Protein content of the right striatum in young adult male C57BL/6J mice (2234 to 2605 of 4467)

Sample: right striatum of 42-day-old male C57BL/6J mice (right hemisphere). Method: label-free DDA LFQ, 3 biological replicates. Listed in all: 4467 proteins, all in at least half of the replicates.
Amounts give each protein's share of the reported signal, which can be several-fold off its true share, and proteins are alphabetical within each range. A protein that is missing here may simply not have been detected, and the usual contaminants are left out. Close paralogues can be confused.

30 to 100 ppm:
gene	accession	protein
Ace	P09470	Angiotensin-converting enzyme
Acsf3	Q3URE1	Malonate--CoA ligase ACSF3, mitochondrial
Agpat1	O35083	1-acyl-sn-glycerol-3-phosphate acyltransferase alpha
Asns	Q61024	Asparagine synthetase [glutamine-hydrolyzing]
Bub3	Q9WVA3	Mitotic checkpoint protein BUB3
Capn5	O08688	Calpain-5
Carmil2	Q3V3V9	Capping protein, Arp2/3 and myosin-I linker protein 2
Ccdc177	Q3UHB8	Coiled-coil domain-containing protein 177
Ccm2	Q8K2Y9	Cerebral cavernous malformations protein 2 homolog
Chd4	Q6PDQ2	Chromodomain-helicase-DNA-binding protein 4
Cnpy2	Q9QXT0	Protein canopy homolog 2
Eif3k	Q9DBZ5	Eukaryotic translation initiation factor 3 subunit K
Eps15	P42567	Epidermal growth factor receptor substrate 15
Exoc2	Q9D4H1	Exocyst complex component 2
Fmn2	Q9JL04	Formin-2
Fn3k	Q9ER35	Fructosamine-3-kinase
Gabra1	P62812	Gamma-aminobutyric acid receptor subunit alpha-1
Gfra2	O08842	GDNF family receptor alpha-2
Gucy1a1	Q9ERL9	Guanylate cyclase soluble subunit alpha-1
Hint3	Q9CPS6	Adenosine 5'-monophosphoramidase HINT3
Hsd17b11	Q9EQ06	Estradiol 17-beta-dehydrogenase 11
Igsf21	Q7TNR6	Immunoglobulin superfamily member 21
Itfg1	Q99KW9	T-cell immunomodulatory protein
Itgb1	P09055	Integrin beta-1
Kctd17	E0CYQ0	MCG13350, isoform CRA_b
Lamtor5	Q9D1L9	Ragulator complex protein LAMTOR5
Lman2	Q9DBH5	Vesicular integral-membrane protein VIP36
Lzts3	A2AHG0	Leucine zipper putative tumor suppressor 3
Magi1	Q6RHR9	Membrane-associated guanylate kinase, WW and PDZ domain-containing protein 1
Mal2	Q8BI08	Protein MAL2
Manf	Q9CXI5	Mesencephalic astrocyte-derived neurotrophic factor
Micu1	Q8VCX5	Calcium uptake protein 1, mitochondrial
Msra	Q9D6Y7	Mitochondrial peptide methionine sulfoxide reductase
Nptx1	Q62443	Neuronal pentraxin-1
Nudcd3	Q8R1N4	NudC domain-containing protein 3
Numa1	E9Q7G0	Nuclear mitotic apparatus protein 1
Oplah	Q8K010	5-oxoprolinase
Paip1	Q8VE62	Polyadenylate-binding protein-interacting protein 1
Pde4d	Q01063	3',5'-cyclic-AMP phosphodiesterase 4D
Prickle2	Q80Y24	Prickle-like protein 2
Prkaa2	Q8BRK8	5'-AMP-activated protein kinase catalytic subunit alpha-2
Prrt3	Q6PE13	Proline-rich transmembrane protein 3
Rabgap1	A2AWA9	Rab GTPase-activating protein 1
Ranbp2	Q9ERU9	E3 SUMO-protein ligase RanBP2
Rpl38	Q9JJI8	Large ribosomal subunit protein eL38
Rps23	P62267	Small ribosomal subunit protein uS12
Rps27	Q6ZWU9	Small ribosomal subunit protein eS27
Slc6a7	Q6PGE7	Sodium-dependent proline transporter
Stx6	Q9JKK1	Syntaxin-6
Tcp11l1	Q8BTG3	T-complex protein 11-like protein 1
Tesc	Q9JKL5	Calcineurin B homologous protein 3
Ttr	P07309	Transthyretin
Vps13a	Q5H8C4	Intermembrane lipid transfer protein VPS13A
Vps16	Q920Q4	Vacuolar protein sorting-associated protein 16 homolog
Vps50	Q8CI71	Syndetin
Ybx1	P62960	Y-box-binding protein 1
Zmpste24	Q80W54	CAAX prenyl protease 1 homolog

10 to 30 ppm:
gene	protein id	name
Aaas	P58742	Aladin
Abcf1	Q6P542	ATP-binding cassette sub-family F member 1
Abhd10	Q6PE15	Palmitoyl-protein thioesterase ABHD10, mitochondrial
Abhd16a	Q9Z1Q2	Phosphatidylserine lipase ABHD16A
Abhd6	Q8R2Y0	Monoacylglycerol lipase ABHD6
Acads	Q07417	Short-chain specific acyl-CoA dehydrogenase, mitochondrial
Acsl3	Q9CZW4	Fatty acid CoA ligase Acsl3
Acss1	Q99NB1	Acetyl-coenzyme A synthetase 2-like, mitochondrial
Actbl2	Q8BFZ3	Beta-actin-like protein 2
Actl6b	Q99MR0	Actin-like protein 6B
Adgrb1	Q3UHD1	Adhesion G protein-coupled receptor B1
Adprs	Q8CG72	ADP-ribosylhydrolase ARH3
Ago2	Q8CJG0	Protein argonaute-2
Agpat5	Q9D1E8	1-acyl-sn-glycerol-3-phosphate acyltransferase epsilon
Ak5	Q920P5	Adenylate kinase isoenzyme 5
Akr1e2	Q9DCT1	1,5-anhydro-D-fructose reductase
Amer2	Q8CCJ4	APC membrane recruitment protein 2
Ank1	Q02357	Ankyrin-1
Anp32e	P97822	Acidic leucine-rich nuclear phosphoprotein 32 family member E
Anxa2	P07356	Annexin A2
Apool	Q78IK4	MICOS complex subunit Mic27
Aprt	P08030	Adenine phosphoribosyltransferase
Arfgef3	Q3UGY8	Brefeldin A-inhibited guanine nucleotide-exchange protein 3
Arhgap21	Q6DFV3	Rho GTPase-activating protein 21
Arhgap23	Q69ZH9	Rho GTPase-activating protein 23
Arhgap26	Q6ZQ82	Rho GTPase-activating protein 26
Arhgef12	F8VQN6	Rho guanine nucleotide exchange factor 12
Arih1	Q9Z1K5	E3 ubiquitin-protein ligase ARIH1
Arpin	Q9D0A3	Arpin
Arsa	P50428	Arylsulfatase A
Arsb	P50429	Arylsulfatase B
Arvcf	P98203	Splicing regulator ARVCF
Atat1	Q8K341	Alpha-tubulin N-acetyltransferase 1
Atg2b	Q80XK6	Autophagy-related protein 2 homolog B
Atl3	Q91YH5	Atlastin-3
Atp6ap1	Q9R1Q9	V-type proton ATPase subunit S1
Bclaf1	Q8K019	Bcl-2-associated transcription factor 1
Birc6	O88738	Dual E2 ubiquitin-conjugating enzyme/E3 ubiquitin-protein ligase BIRC6
Bola1	Q9D8S9	BolA-like protein 1
Bola2	Q8BGS2	BolA-like protein 2
C1ql3/C1ql2	Q9ESN4	Complement C1q-like protein 3
Cacnb3	P54285	Voltage-dependent L-type calcium channel subunit beta-3
Camsap2	Q8C1B1	Calmodulin-regulated spectrin-associated protein 2
Ccdc127	Q3TC33	Coiled-coil domain-containing protein 127
Ccdc47	Q9D024	PAT complex subunit CCDC47
Ccdc6	D3YZP9	Coiled-coil domain-containing protein 6
Ccdc88a	Q5SNZ0	Girdin
Cd82	P40237	CD82 antigen
Cdc42se2	Q8BGH7	CDC42 small effector protein 2
Cdipt	Q8VDP6	CDP-diacylglycerol--inositol 3-phosphatidyltransferase
Cdk17	Q8K0D0	Cyclin-dependent kinase 17
Chgb	P16014	Secretogranin-1
Chid1	Q922Q9	Chitinase domain-containing protein 1
Chm	Q9QXG2	Rab proteins geranylgeranyltransferase component A 1
Chrm4	P32211	Muscarinic acetylcholine receptor M4
Clec2l	P0C7M9	C-type lectin domain family 2 member L
Clpp	O88696	ATP-dependent Clp protease proteolytic subunit, mitochondrial
Cluh	Q5SW19	Clustered mitochondria protein homolog
Clybl	Q8R4N0	Citramalyl-CoA lyase, mitochondrial
Cnbp	P53996	CCHC-type zinc finger nucleic acid binding protein
Cnst	Q8CBC4	Consortin
Cryzl1	Q921W4	Quinone oxidoreductase-like protein 1
Csnk1e	Q9JMK2	Casein kinase I isoform epsilon
Csnk1g3	Q8C4X2	Casein kinase I isoform gamma-3
Cstf2	Q8BIQ5	Cleavage stimulation factor subunit 2
Cul4a	Q3TCH7	Cullin-4A
Cyth2	P63034	Cytohesin-2
Daam1	Q8BPM0	Disheveled-associated activator of morphogenesis 1
Dctn6	Q9WUB4	Dynactin subunit 6
Dcun1d1	Q9QZ73	DCN1-like protein 1
Ddhd1	F8WHP5	Phospholipase DDHD1
Ddx19b	Q8R3C7	DEAD (Asp-Glu-Ala-Asp) box polypeptide 19b
Ddx42	Q810A7	ATP-dependent RNA helicase DDX42
Denr	Q9CQJ6	Density-regulated protein
Dgke	Q9R1C6	Diacylglycerol kinase epsilon
Dgkz	Q80UP3	Diacylglycerol kinase zeta
Dhrs7	Q9CXR1	Dehydrogenase/reductase SDR family member 7
Diaph1	O08808	Protein diaphanous homolog 1
Dmxl1	Q6PNC0	DmX-like protein 1
Ech1	O35459	Delta(3,5)-Delta(2,4)-dienoyl-CoA isomerase, mitochondrial
Eci2	Q9WUR2	Enoyl-CoA delta isomerase 2
Efl1	Q8C0D5	Elongation factor-like GTPase 1
Elavl3	Q60900	ELAV-like protein 3
Emc2	Q9CRD2	ER membrane protein complex subunit 2
Enah	Q03173	Protein enabled homolog
Etf1	Q8BWY3	Eukaryotic peptide chain release factor subunit 1
Faah	O08914	Fatty-acid amide hydrolase 1
Fam171b	Q14CH0	Protein FAM171B
Fbl	P35550	rRNA 2'-O-methyltransferase fibrillarin
Fga	E9PV24	Fibrinogen alpha chain
Fgfr1op2	Q9CRA9	FGFR1 oncogene partner 2 homolog
Fmnl1	Q9JL26	Formin-like protein 1
Fntb	Q8K2I1	Protein farnesyltransferase subunit beta
Fubp1	Q91WJ8	Far upstream element-binding protein 1
Gabarapl1	Q8R3R8	Gamma-aminobutyric acid receptor-associated protein-like 1
Gabarapl2	P60521	Gamma-aminobutyric acid receptor-associated protein-like 2
Galk1	Q9R0N0	Galactokinase
Gapvd1	Q6PAR5	GTPase-activating protein and VPS9 domain-containing protein 1
Gatad2b	Q8VHR5	Transcriptional repressor p66-beta
Gcdh	Q60759	Glutaryl-CoA dehydrogenase, mitochondrial
Gdpd1	Q9CRY7	Lysophospholipase D GDPD1
Gfm1	Q8K0D5	Elongation factor G, mitochondrial
Gmppb	Q8BTZ7	Mannose-1-phosphate guanylyltransferase catalytic subunit beta
Gnai3	Q9DC51	Guanine nucleotide-binding protein G(i) subunit alpha-3
Gnpda1	O88958	Glucosamine-6-phosphate deaminase 1
Gnpda2	Q9CRC9	Glucosamine-6-phosphate deaminase 2
Gpr37l1	Q99JG2	G-protein coupled receptor 37-like 1
Grm7	Q68ED2	Metabotropic glutamate receptor 7
Gtpbp1	O08582	GTP-binding protein 1
Hapln4	Q80WM4	Hyaluronan and proteoglycan link protein 4
Hccs	P53702	Holocytochrome c-type synthase
Hcfc1	Q61191	Host cell factor 1
Hddc2	Q3SXD3	5'-deoxynucleotidase HDDC2
Hip1	Q8VD75	Huntingtin-interacting protein 1
Hmbs	P22907	Porphobilinogen deaminase
Hnmt	Q91VF2	Histamine N-methyltransferase
Hpcal1	P62748	Hippocalcin-like protein 1
Hpx	Q91X72	Hemopexin
Hsd17b8	P50171	(3R)-3-hydroxyacyl-CoA dehydrogenase
Hsdl2	Q2TPA8	Hydroxysteroid dehydrogenase-like protein 2
Hspb1	P14602	Heat shock protein beta-1
Hypk	Q9CR41	Huntingtin-interacting protein K
Iah1	Q9DB29	Isoamyl acetate-hydrolyzing esterase 1 homolog
Iba57	Q8CAK1	Iron-sulfur cluster assembly factor IBA57, mitochondrial
Irgq	Q8VIM9	Immunity-related GTPase family Q protein
Isoc1	Q91V64	Isochorismatase domain-containing protein 1
Ist1	Q9CX00	IST1 homolog
Jam3	Q9D8B7	Junctional adhesion molecule C
Kcna1	P16388	Potassium voltage-gated channel subfamily A member 1
Kcnip2	Q9JJ69	A-type potassium channel modulatory protein KCNIP2
Khdrbs3	Q9R226	KH domain-containing, RNA-binding, signal transduction-associated protein 3
Kiaa1549	Q68FD9	UPF0606 protein KIAA1549
Kpna1	Q60960	Importin subunit alpha-5
Lamp5	Q9D387	Lysosome-associated membrane glycoprotein 5
Larp1	Q6ZQ58	La-related protein 1
Limch1	Q3UH68	LIM and calponin homology domains-containing protein 1
Lin7b	O88951	Protein lin-7 homolog B
Luc7l2	Q7TNC4	Putative RNA-binding protein Luc7-like 2
Lynx1	P0DP60	Ly-6/neurotoxin-like protein 1
Lyrm4	Q8K215	LYR motif-containing protein 4
Lzts1	P60853	Leucine zipper putative tumor suppressor 1
M6pr	P24668	Cation-dependent mannose-6-phosphate receptor
Mlst8	Q9DCJ1	Target of rapamycin complex subunit LST8
Mogs	Q80UM7	Mannosyl-oligosaccharide glucosidase
Mras	O08989	Ras-related protein M-Ras
Mrps22	Q9CXW2	Small ribosomal subunit protein mS22
Mtnd1	P03888	NADH-ubiquinone oxidoreductase chain 1
Myh11	O08638	Myosin-11
Naa15	Q80UM3	N-alpha-acetyltransferase 15, NatA auxiliary subunit
Nadk2	Q8C5H8	NAD kinase 2, mitochondrial
Ncoa5	Q91W39	Nuclear receptor coactivator 5
Ndel1	Q9ERR1	Nuclear distribution protein nudE-like 1
Ndufaf4	Q9D1H6	NADH dehydrogenase [ubiquinone] 1 alpha subcomplex assembly factor 4
Ndufb2	Q9CPU2	NADH dehydrogenase [ubiquinone] 1 beta subcomplex subunit 2, mitochondrial
Neo1	P97798	Neogenin
Nexn	Q7TPW1	Nexilin
Nfu1	Q9QZ23	NFU1 iron-sulfur cluster scaffold homolog, mitochondrial
Nhlrc2	Q8BZW8	NHL repeat-containing protein 2
Nhsl2	B1AXH1	NHS-like protein 2
Nipsnap3b	Q9CQE1	Protein NipSnap homolog 3B
Nrbp1	Q99J45	Nuclear receptor-binding protein
Nsg2	P47759	Neuronal vesicle trafficking-associated protein 2
Nucb1	Q02819	Nucleobindin-1
Nudt11/Nudt10	P0C028	Diphosphoinositol polyphosphate phosphohydrolase 3-beta
Nudt21	Q9CQF3	Cleavage and polyadenylation specificity factor subunit 5
Nup93	Q8BJ71	Nuclear pore complex protein Nup93
Ogfr	Q99PG2	Opioid growth factor receptor
Osbpl2	Q8BX94	Oxysterol-binding protein-related protein 2
Pafah1b3	Q61205	Platelet-activating factor acetylhydrolase IB subunit alpha1
Pam16	Q9CQV1	Mitochondrial import inner membrane translocase subunit TIM16
Pcdh10	Q925I8	OL-protocadherin isoform
Pcnp	Q6P8I4	PEST proteolytic signal-containing nuclear protein
Pcsk2	P21661	Neuroendocrine convertase 2
Pde4a	O89084	3',5'-cyclic-AMP phosphodiesterase 4A
Pdk1	Q8BFP9	[Pyruvate dehydrogenase (acetyl-transferring)] kinase isozyme 1, mitochondrial
Pdpr	Q7TSQ8	Pyruvate dehydrogenase phosphatase regulatory subunit, mitochondrial
Pepd	Q11136	Xaa-Pro dipeptidase
Pex19	Q8VCI5	Peroxisomal biogenesis factor 19
Pfdn1	Q9CWM4	Prefoldin subunit 1
Pfdn6	Q03958	Prefoldin subunit 6
Pgam5	Q8BX10	Serine/threonine-protein phosphatase PGAM5, mitochondrial
Plcd1	Q8R3B1	1-phosphatidylinositol 4,5-bisphosphate phosphodiesterase delta-1
Plekha5	E9Q6H8	Pleckstrin homology domain-containing, family A member 5
Plxnd1	Q3UH93	Plexin-D1
Pomgnt2	Q8BW41	Protein O-linked-mannose beta-1,4-N-acetylglucosaminyltransferase 2
Ppp1r13b	Q62415	Apoptosis-stimulating of p53 protein 1
Ppp1r14a	Q91VC7	Protein phosphatase 1 regulatory subunit 14A
Ppp1r16b	Q8VHQ3	Protein phosphatase 1 regulatory inhibitor subunit 16B
Ppp2cb	P62715	Serine/threonine-protein phosphatase 2A catalytic subunit beta isoform
Prkab2	Q6PAM0	5'-AMP-activated protein kinase subunit beta-2
Prkar1b	P12849	cAMP-dependent protein kinase type I-beta regulatory subunit
Prmt1	Q9JIF0	Protein arginine N-methyltransferase 1
Prrc2a	Q7TSC1	Protein PRRC2A
Psph	Q99LS3	Phosphoserine phosphatase
Ptbp1	P17225	Polypyrimidine tract-binding protein 1
Ptn	P63089	Pleiotrophin
Ptpn9	O35239	Tyrosine-protein phosphatase non-receptor type 9
Ptprn	Q60673	Receptor-type tyrosine-protein phosphatase-like N
Pts	Q9R1Z7	6-pyruvoyl tetrahydrobiopterin synthase
Pycr2	Q922Q4	Pyrroline-5-carboxylate reductase 2
Q8C3W1	Q8C3W1	Uncharacterized protein C1orf198 homolog
Qars1	Q8BML9	Glutamine--tRNA ligase
Qki	Q9QYS9	KH domain-containing RNA-binding protein QKI
Rab11fip2	G3XA57	Rab11 family-interacting protein 2
Rab15	Q8K386	Ras-related protein Rab-15
Rab4b	Q91ZR1	Ras-related protein Rab-4B
Rab8a	P55258	Ras-related protein Rab-8A
Rabif	Q91X96	Guanine nucleotide exchange factor MSS4
Rad23a	P54726	UV excision repair protein RAD23 homolog A
Ralgapa1	Q6GYP7	Ral GTPase-activating protein subunit alpha-1
Ranbp3	Q9CT10	Ran-binding protein 3
Rasd2	P63032	GTP-binding protein Rhes
Rb1cc1	Q9ESK9	RB1-inducible coiled-coil protein 1
Rftn2	Q8CHX7	Raftlin-2
Rgs17	Q9QZB0	Regulator of G-protein signaling 17
Rimoc1	Q8BR90	RAB7A-interacting MON1-CCZ1 complex subunit 1
Rnmt	Q9D0L8	mRNA cap guanine-N(7) methyltransferase
Robo2	Q7TPD3	Roundabout homolog 2
Rpl13a	P19253	Large ribosomal subunit protein uL13
Rpl30	P62889	Large ribosomal subunit protein eL30
Rpl34	Q9D1R9	Large ribosomal subunit protein eL34
Rpl36	P47964	Large ribosomal subunit protein eL36
Rps21	Q9CQR2	Small ribosomal subunit protein eS21
Rps29	P62274	Small ribosomal subunit protein uS14
Rwdd1	Q9CQK7	RWD domain-containing protein 1
Sarnp	Q9D1J3	SAP domain-containing ribonucleoprotein
Scg5	P12961	Neuroendocrine protein 7B2
Scrn2	Q8VCA8	Secernin-2
Sdcbp	O08992	Syntenin-1
Sec24b	Q80ZX0	Sec24-related gene family, member B (S. cerevisiae)
Sec24c	A0A286YDI8	Sec24 related gene family, member C (S. cerevisiae)
Sez6	Q7TSK2	Seizure protein 6
Sf3a2	Q62203	Splicing factor 3A subunit 2
Sf3b4	Q8QZY9	Splicing factor 3B subunit 4
Sgsm1	Q8BPQ7	Small G protein signaling modulator 1
Sh3bgrl2	Q8BG73	SH3 domain-binding glutamic acid-rich-like protein 2
Sh3kbp1	Q8R550	SH3 domain-containing kinase-binding protein 1
Shmt2	Q9CZN7	Serine hydroxymethyltransferase, mitochondrial
Shoc2	O88520	Leucine-rich repeat protein SHOC-2
Sirt5	Q8K2C6	NAD-dependent protein deacylase sirtuin-5, mitochondrial
Skic8	Q9ERF3	Superkiller complex protein 8
Slc16a1	P53986	Monocarboxylate transporter 1
Slc18a2	Q8BRU6	Synaptic vesicular amine transporter
Slc25a10	Q9QZD8	Mitochondrial dicarboxylate carrier
Slc25a51	Q5HZI9	Mitochondrial nicotinamide adenine dinucleotide transporter SLC25A51
Slc2a13	Q3UHK1	Proton myo-inositol cotransporter
Slc9a1	Q61165	Sodium/hydrogen exchanger 1
Smc3	Q9CW03	Structural maintenance of chromosomes protein 3
Snap29	Q9ERB0	Synaptosomal-associated protein 29
Snrpa	Q62189	U1 small nuclear ribonucleoprotein A
Snrpb2	Q9CQI7	U2 small nuclear ribonucleoprotein B''
Snrpc	Q62241	U1 small nuclear ribonucleoprotein C
Snrpd3	P62320	Small nuclear ribonucleoprotein Sm D3
Snw1	Q9CSN1	SNW domain-containing protein 1
Snx1	Q9WV80	Sorting nexin-1
Snx30	Q8CE50	Sorting nexin-30
Sord	Q64442	Sorbitol dehydrogenase
Spcs2	Q9CYN2	Signal peptidase complex subunit 2
Specc1	Q5SXY1	Cytospin-B
Src	P05480	Proto-oncogene tyrosine-protein kinase Src
Srp54	P14576	Signal recognition particle subunit SRP54
Srrt	Q99MR6	Serrate RNA effector molecule homolog
Srsf5	O35326	Serine/arginine-rich splicing factor 5
Ssr4	Q62186	Translocon-associated protein subunit delta
Sst	P60041	Somatostatin
Stard10	Q9JMD3	START domain-containing protein 10
Stk26	Q99JT2	Serine/threonine-protein kinase 26
Suclg2	Q9Z2I8	Succinate--CoA ligase [GDP-forming] subunit beta, mitochondrial
Sugp2	Q8CH09	SURP and G-patch domain-containing protein 2
Suox	Q8R086	Sulfite oxidase, mitochondrial
Syap1	Q9D5V6	Synapse-associated protein 1
Syt6	Q9R0N8	Synaptotagmin-6
Tagln	P37804	Transgelin
Tbcc	Q8VCN9	Tubulin-specific chaperone C
Tf	Q921I1	Serotransferrin
Tfam	P40630	Transcription factor A, mitochondrial
Them4	Q3UUI3	Acyl-coenzyme A thioesterase THEM4
Thumpd1	Q99J36	THUMP domain-containing protein 1
Tial1	P70318	Nucleolysin TIAR
Tigar	Q8BZA9	Fructose-2,6-bisphosphatase TIGAR
Tjp2	Q9Z0U1	Tight junction protein 2
Tkfc	Q8VC30	Triokinase/FMN cyclase
Tmem132a	Q922P8	Transmembrane protein 132A
Tmem256	Q5F285	Transmembrane protein 256
Tmem65	Q4VAE3	Transmembrane protein 65
Tomm34	Q9CYG7	Mitochondrial import receptor subunit TOM34
Top1	Q04750	DNA topoisomerase 1
Tpp1	O89023	Tripeptidyl-peptidase 1
Trappc10	Q3TLI0	Trafficking protein particle complex subunit 10
Trappc11	B2RXC1	Trafficking protein particle complex subunit 11
Trappc3	O55013	Trafficking protein particle complex subunit 3
Trappc8	A0A286YCX6	Trafficking protein particle complex 8
Trim32	Q8CH72	E3 ubiquitin-protein ligase TRIM32
Tsc1	Q9EP53	Hamartin
Tsnax	Q9QZE7	Translin-associated protein X
Ttc1	Q91Z38	Tetratricopeptide repeat protein 1
Ttc19	Q8CC21	Tetratricopeptide repeat protein 19, mitochondrial
U2af1	Q9D883	Splicing factor U2AF 35 kDa subunit
Ube2q1	Q7TSS2	Ubiquitin-conjugating enzyme E2 Q1
Ube4a	E9Q735	Ubiquitin conjugation factor E4 A
Ubqln4	Q99NB8	Ubiquilin-4
Ufc1	Q9CR09	Ubiquitin-fold modifier-conjugating enzyme 1
Ugt8	Q64676	2-hydroxyacylsphingosine 1-beta-galactosyltransferase
Uprt	B1AVZ0	Uracil phosphoribosyltransferase homolog
Uqcr11	Q9CPX8	Cytochrome b-c1 complex subunit 10
Vac14	Q80WQ2	Protein VAC14 homolog
Vamp1	Q62442	Vesicle-associated membrane protein 1
Vipas39	Q8BGQ1	Spermatogenesis-defective protein 39 homolog
Vps33a	Q9D2N9	Vacuolar protein sorting-associated protein 33A
Vps33b	P59016	Vacuolar protein sorting-associated protein 33B
Vti1a	Q5FWJ7	Vesicle transport through interaction with t-SNAREs homolog 1A
Vwa8	Q8CC88	von Willebrand factor A domain-containing protein 8
Wdr26	Q8C6G8	WD repeat-containing protein 26
Zfyve1	Q810J8	Zinc finger FYVE domain-containing protein 1
Znrd2	P56873	Protein ZNRD2